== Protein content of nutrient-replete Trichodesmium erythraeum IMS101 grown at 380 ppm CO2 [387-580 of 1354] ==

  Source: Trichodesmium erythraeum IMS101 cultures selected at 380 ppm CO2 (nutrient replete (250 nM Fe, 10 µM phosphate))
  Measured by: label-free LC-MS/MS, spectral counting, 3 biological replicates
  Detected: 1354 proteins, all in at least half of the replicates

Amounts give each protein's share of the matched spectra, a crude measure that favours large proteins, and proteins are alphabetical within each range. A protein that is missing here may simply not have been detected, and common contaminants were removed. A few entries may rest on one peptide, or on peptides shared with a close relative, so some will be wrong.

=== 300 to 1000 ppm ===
Gene or accession,Description
gi|113473962,DNA topoisomerase I
gi|113473965,hypothetical protein
gi|113474020,protochlorophyllide oxidoreductase
gi|113474106,short-chain dehydrogenase/reductase SDR
gi|113474112,hypothetical protein
gi|113474156,hypothetical protein
gi|113474158,rplJ gene product
gi|113474163,rplS gene product
gi|113474172,cytochrome c oxidase II
gi|113474217,ABC transporter-like protein
gi|113474221,heme oxygenase
gi|113474254,hypothetical protein
gi|113474272,carboxymethylenebutenolidase
gi|113474280,methionine aminopeptidase
gi|113474296,hemolysin-type calcium-binding protein
gi|113474316,tyrosyl-tRNA synthetase
gi|113474345,rpsJ gene product
gi|113474361,hypothetical protein
gi|113474405,
gi|113474420,glmU gene product
gi|113474434,ATP phosphoribosyltransferase regulatory subunit
gi|113474444,dihydrodipicolinate synthase
gi|113474445,hypothetical protein
gi|113474463,hypothetical protein
gi|113474480,hypothetical protein
gi|113474484,transcriptional modulator of MazE/toxin MazF
gi|113474511,NAD(P)H-quinone oxidoreductase subunit F
gi|113474517,Na-Ca exchanger/integrin-beta4
gi|113474571,squalene-hopene cyclase
gi|113474572,magnesium-protoporphyrin IX monomethyl ester cyclase
gi|113474580,nusB gene product
gi|113474583,argininosuccinate lyase
gi|113474596,inositol-1(or 4)-monophosphatase
gi|113474598,hisS gene product
gi|113474610,glk gene product
gi|113474663,carbohydrate-selective porin OprB
gi|113474699,spermidine synthase
gi|113474782,HEAT repeat-containing PBS lyase
gi|113474803,photosystem I reaction center subunit IV
gi|113474811,aspartate aminotransferase
gi|113474822,peptidase M61
gi|113474868,hypothetical protein
gi|113474870,hypothetical protein
gi|113474881,hypothetical protein
gi|113474911,cytochrome b6
gi|113474941,Thf1-like protein
gi|113474942,hypothetical protein
gi|113474945,dapF gene product
gi|113474972,photosystem I reaction center protein subunit XI
gi|113474974,2-phosphosulfolactate phosphatase
gi|113475004,"von Willebrand factor, type A"
gi|113475005,ATP-dependent Clp protease-like protein
gi|113475013,ychF gene product
gi|113475056,ornithine carbamoyltransferase
gi|113475072,"dTDP-4-dehydrorhamnose 3,5-epimerase"
gi|113475076,chromosome segregation ATPase-like protein
gi|113475094,"peptidase S9, prolyl oligopeptidase active site region"
gi|113475177,hypothetical protein
gi|113475186,hypothetical protein
gi|113475187,hypothetical protein
gi|113475195,chromosome segregation ATPase-like protein
gi|113475223,light-independent protochlorophyllide reductase subunit N
gi|113475227,transglutaminase
gi|113475269,NADH dehydrogenase subunit J
gi|113475271,NADH dehydrogenase subunit H
gi|113475350,photosystem antenna protein-like protein
gi|113475368,"lipase, class 3"
gi|113475390,hemE gene product
gi|113475422,molecular chaperone DnaK
gi|113475423,chaperone protein DnaJ
gi|113475436,hypothetical protein
gi|113475446,surE gene product
gi|113475467,patatin
gi|113475469,apocytochrome f
gi|113475470,cytochrome b6-f complex iron-sulfur subunit
gi|113475477,hypothetical protein
gi|113475485,putative glycerol-3-phosphate acyltransferase PlsX
gi|113475492,geranylgeranyl reductase
gi|113475498,hypothetical protein
gi|113475513,phosphoribulokinase
gi|113475518,ilvH gene product
gi|113475587,extracellular solute-binding protein
gi|113475652,hypothetical protein
gi|113475682,Crp/FNR family transcriptional regulator
gi|113475708,hemolysin-type calcium-binding protein
gi|113475731,mtnA gene product
gi|113475817,type 11 methyltransferase
gi|113475830,hypothetical protein
gi|113475880,HEAT repeat-containing PBS lyase
gi|113475905,C-methyltransferase
gi|113475915,glutamate-5-semialdehyde dehydrogenase
gi|113475918,hypothetical protein
gi|113475947,anti-sigma-factor antagonist domain-containing protein
gi|113475973,hypothetical protein
gi|113475991,hypothetical protein
gi|113476020,type 11 methyltransferase
gi|113476024,hypothetical protein
gi|113476036,C-terminal processing peptidase-2
gi|113476095,sdhA gene product
gi|113476113,signal peptide peptidase SppA
gi|113476132,NAD-dependent epimerase/dehydratase
gi|113476150,30S ribosomal protein S16P
gi|113476173,"cytochrome c, class I"
gi|113476174,plastocyanin
gi|113476184,hypothetical protein
gi|113476192,thiamine-phosphate pyrophosphorylase
gi|113476205,phosphoribosylformylglycinamidine synthase II
gi|113476214,DSBA oxidoreductase
gi|113476239,signal transduction protein
gi|113476285,acetyl-CoA carboxylase subunit beta
gi|113476287,"cytochrome c, class I"
gi|113476296,recA gene product
gi|113476329,hypothetical protein
gi|113476333,hypothetical protein
gi|113476341,hypothetical protein
gi|113476342,hypothetical protein
gi|113476378,hypothetical protein
gi|113476402,peptidase-like protein
gi|113476410,hypothetical protein
gi|113476472,hypothetical protein
gi|113476480,hypothetical protein
gi|113476497,hypothetical protein
gi|113476518,hisD gene product
gi|113476536,hydroxyneurosporene-O-methyltransferase
gi|113476551,rpsI gene product
gi|113476554,rplQ gene product
gi|113476564,rplR gene product
gi|113476565,50S ribosomal protein L6
gi|113476568,rplX gene product
gi|113476572,rplP gene product
gi|113476574,50S ribosomal protein L22
gi|113476582,single-stranded nucleic acid binding R3H
gi|113476647,phytanoyl-CoA dioxygenase
gi|113476655,taurine dioxygenase
gi|113476668,hypothetical protein
gi|113476670,aldo/keto reductase
gi|113476697,prolyl oligopeptidase
gi|113476702,NmrA-like protein
gi|113476754,magnesium chelatase subunit H
gi|113476770,50S ribosomal protein L21
gi|113476816,hypothetical protein
gi|113476817,protein serine/threonine phosphatase
gi|113476827,thioredoxin
gi|113476882,hydrogen:quinone oxidoreductase
gi|113476985,hypothetical protein
gi|113476992,
gi|113477001,NADH dehydrogenase subunit J
gi|113477006,psbE gene product
gi|113477019,"peptidase S1 and S6, chymotrypsin/Hap"
gi|113477104,protoporphyrin IX magnesium-chelatase
gi|113477133,hypothetical protein
gi|113477208,hypothetical protein
gi|113477278,beta-ketoacyl synthase
gi|113477301,hexapaptide repeat-containing transferase
gi|113477305,microcompartments protein
gi|113477342,hypothetical protein
gi|113477376,hypothetical protein
gi|113477388,hypothetical protein
gi|113477393,zeta-carotene desaturase
gi|113477415,nusA gene product
gi|113477432,hypothetical protein
gi|113477447,glutathione S-transferase-like protein
gi|113477529,glycine betaine/L-proline ABC transporter ATPase
gi|113477532,pentapeptide repeat-containing protein
gi|113477560,nitrogen fixation protein NifX
gi|113477561,hypothetical protein
gi|113477563,UBA/THIF-type NAD/FAD binding fold
gi|113477565,2Fe-2S ferredoxin
gi|113477590,methenyltetrahydrofolate cyclohydrolase
gi|113477598,hypothetical protein
gi|113477620,glutathione synthetase
gi|113477630,ddl gene product
gi|113477693,hypothetical protein
gi|113477731,groES gene product
gi|113477741,hypothetical protein
gi|113477760,FeS assembly ATPase SufC
gi|113477762,cysteine desulfurase
gi|113477788,hypothetical protein
gi|113477789,type 11 methyltransferase
gi|113477790,radical SAM family protein
gi|113477800,hypothetical protein
gi|113477840,type 11 methyltransferase
gi|113477868,Mg-protoporphyrin IX methyl transferase
gi|113477880,glyS gene product
gi|113477955,homoserine dehydrogenase
gi|113477987,aminopeptidase P
gi|113478035,surface antigen (D15)
gi|113478121,Na-Ca exchanger/integrin-beta4
gi|113478169,calcium-translocating P-type ATPase
gi|113478243,pyrroline-5-carboxylate reductase
gi|113478307,oxidoreductase-like protein
gi|113478319,phosphonate ABC transporter periplasmic phosphonate-binding protein
gi|113478339,anti-sigma-factor antagonist
gi|161485632,1-deoxy-D-xylulose 5-phosphate reductoisomerase